Title: A0A0R0H6W8 Aquaporin PIP2-5 in Glycine max

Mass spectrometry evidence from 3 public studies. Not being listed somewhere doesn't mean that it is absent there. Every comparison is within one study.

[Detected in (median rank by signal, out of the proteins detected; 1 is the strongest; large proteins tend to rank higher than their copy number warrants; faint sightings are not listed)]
- leaf: no. 680 of 7200 (1 study)
- alternative protein food: no. 860 of 4300 (1 study)
- seed: no. 890 of 3500 (1 study)